## Proto-oncogene tyrosine-protein kinase receptor Ret (Ret) in Mus musculus [P35546]

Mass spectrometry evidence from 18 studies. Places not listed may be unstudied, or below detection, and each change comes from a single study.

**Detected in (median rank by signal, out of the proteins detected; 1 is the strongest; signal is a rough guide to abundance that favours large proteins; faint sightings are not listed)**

cerebrospinal fluid; rank 590 of 1900 (4 studies, 510 to 640)
NSC-34 cells; rank 1600 of 6300 (1 study)
striatum; rank 3400 of 8800 (1 study)
Neuro-2a cells; rank 3100 of 6900 (3 studies, 1600 to 4800)
dorsal root ganglion; rank 3400 of 7900 (3 studies, 1900 to 3700)
MIN6 cells; rank 5000 of 8300 (1 study)
pancreatic islets; rank 5000 of 8500 (2 studies, 4400 to 5700)

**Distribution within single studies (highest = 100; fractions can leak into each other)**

dorsal root ganglion 100, sciatic nerve 23, dorsal spinal cord 16

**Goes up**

with gut microbiota vs germ-free, both fed high oleic safflower oil diet — liver of mice — 2.1× (n=5)
spared nerve injury vs sham surgery, 7 days after — sciatic nerve of 12-week-old female mice — 1.8× (n=6)
spared nerve injury vs sham surgery, 7 days after — sciatic nerve of 4-week-old female mice — 1.9× (n=6)
spared nerve injury vs sham surgery, 7 days after — sciatic nerve of 12-week-old male mice — 1.8× (n=6)
spared nerve injury vs sham surgery, 7 days after — sciatic nerve of 4-week-old male mice — 2× (n=6)

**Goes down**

oxaliplatin (50 uM, 48 h) vs vehicle — cultured dorsal root ganglion explants of adult wild-type mice — 1.9× (n=4)

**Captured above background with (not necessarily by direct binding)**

Anxa1-Cre APEX2 pull-down vs Cre-negative control, Lrrk2 G2019S vehicle — streptavidin pull-downs of APEX2-biotinylated proteins from the striatum of adult mice with Anxa1-Cre-targeted dopamine axons — quantified only in G2019S vehicle (n=3)
Anxa1-Cre APEX2 pull-down vs Cre-negative control, Lrrk2 G2019S vehicle — streptavidin pull-downs of APEX2-biotinylated proteins from the substantia nigra pars compacta of adult mice with Anxa1-Cre-targeted dopamine neurons — quantified only in G2019S vehicle (n=3)

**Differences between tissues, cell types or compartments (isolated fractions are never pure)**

dorsal spinal cord vs dorsal root ganglia — Mus musculus — 6.2× lower (n=6)